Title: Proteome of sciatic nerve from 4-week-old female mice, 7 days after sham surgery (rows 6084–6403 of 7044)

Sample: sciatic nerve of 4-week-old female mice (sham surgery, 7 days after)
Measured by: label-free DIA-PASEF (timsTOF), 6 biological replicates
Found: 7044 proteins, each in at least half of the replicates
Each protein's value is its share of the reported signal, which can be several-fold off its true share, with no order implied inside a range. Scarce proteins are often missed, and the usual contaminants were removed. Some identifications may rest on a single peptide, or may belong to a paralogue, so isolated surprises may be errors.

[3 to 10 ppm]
Abi3
Abl1/Abl2
Ablim3
Actmap
Adcy5/Adcy6
Adgrl3
Adra2a
Agtrap
Ak4
Alg8
Alox12
Alpl
Amn1
Amy1
Anapc7
Angel2
Ankrd27
Ap4e1
Arhgef18
Arhgef37
Arhgef4/Arhgef9/Spata13
Asb3
Asb6
Atg13
Aven
Bace1
Bbs1
Bcl2
Bicc1
Bin2
Birc2
Bop1
Brk1
Cbx6
Ccdc8
Ccdc80
Ccdc86
Cd302
Cd84
Ces1e/Ces1f
Chac2
Chd2
Chst12
Ciao2a
Clca3a1
Clec16a
Clic5
Cln5
Cnn1
Cnot11
Coprs
Cstpp1
Cttnbp2
Ctu1
Cyb561d2
Dcaf5
Dcp1a
Depdc7
Dhrs13
Dhx58
Dido1
Dna2/Upf1
Dnttip1
Dock3
Dock4
Dohh
Dph6
Dvl1
Eif4ebp1
Elovl7
Ep400
Ercc2
F8a1
Fabp7
Fam3a
Fam50a
Fbxl8
Fgd4
Fgd5
Fgf12/Fgf14
Fgfr1/Fgfr3/Fgfr4
Fig4
Foxred1
Fyb1
Fzd1
Galnt7
GaskbB
Gfra3
Gja1
Glce
Gmip
Golga1
GOLGA7B
Golm1
Gorab
Gpihbp1
Gpn1
Gtdc1
Gtpbp8
Guf1
Hars2
Haus7
Hdac10
Hecw2
Hlcs
Hmbox1
Ier3ip1
Ifi30
Ift27
Il10rb
Il3ra
Ints6
Ireb2
Itfg2
Jtb
Klhdc4
Krt18/Krt19
L3mbtl3
Lama3
Laptm4a
Leng8
Lmbrd2
Lpxn
Ltc4s
Ly6e
Ly6h
Lysmd1
Macrod2
Maea
Map3k2/Map3k3
Map3k7
Mapk7
Maz
Mcmbp
Meaf6
Med1
Med18
Med23
Med30
Mef2a/Mef2c/Mef2d
Meox1/Meox2
Mettl16
Mettl7b
Mknk1
Mnda
Mon1a
Morc3
Mrpl17
Mrps12
Mterf2
Mtss2
Myo3b
Nacc1
Nars2
Ndst1
Nedd1
Nek3
Nelfa
Neu1
Nfat5
Nlgn2/Nlgn3/Nlgn4l
Nnmt
Noc2l
Nop9
Nos3
Npr3
Nsmaf
Nt5dc1
Nudt15
Nudt18
Nxt1
P4htm
Padi3/Padi4
Pcnt
Pdcd11
Pde1b
Pde4a/Pde4d
Peli2
Phf11
Phf8
Phka1
Phldb2
Phyh
Phykpl
Piezo1
Pik3cb
Pkp4
Plekhg3
Plin2
Plxna3
Pno1
Polr1f
Ppl
Ppp1r10
Prex2
Prkd2
Ptpn14/Ptpn21
Ptpn21
Ptprn
Purg
Qtrt2
Ralgps2
Rapgef4
Rasl12
Rbks
Rbm12b1/Rbm12b2
Rbm4/Rbm4b
Rbm42
Rbm5
Rcl1
Rcor1
Rcor3
Rdh10
Rdh13
Retnlg
Rfx1/Rfx2
Rictor
Rims3
Riox2
Rnaseh2b
Rngtt
Ror2
Rpap1
Rpp30
Rsrc2
Rundc3a
Rxra
Saa4
Samd4a
Scai
Sdc1
Serpinb2
Serpini1
Sfrp2
Sgk3
Sh3bp4
Shank3
Sirt3
Skap2
Slc17a6
Slc25a40
Slc29a3
Slc35a3
Slc35b4
Slc38a2
Slc6a1
Slc6a13
Slco2a1
Slco2b1
Slirp
Smpd1
Smpdl3a
Smug1
Sned1
Snip1
Sos2
Spats2
Spint1
Spred1
Srbd1
Stard4
Steep1
Stk16
Sv2c
Synrg
Tbl3
Tcf25
Tfeb
Thada
Themis2
Thoc3
Tjap1
Tle5
Tma16
Tmem120b
Tnrc6b
Tor2a
Tox3/Tox4
Tp53bp2
Tpgs1
Tpgs2
Traf3
Traf6
Trafd1
Trim14
Trim33
Trip4
Trmt2a
Trmu
Trpv1
Tsc1
Tsen15
Tspan31
Tspan7
Ttc21b
Ubap1
Ube2b
Ubr5
Uck2
Uhrf2
Uqcr11
Usp11/Usp4
Usp16
Usp30
Usp34
Ust
Utp20
Uxs1
Vgf
Vill
Wbp4
Wdr20
Wdr33
Zdhhc5
Zer1
Zfyve16
Zhx3
Zmat2
Znf598
Zng1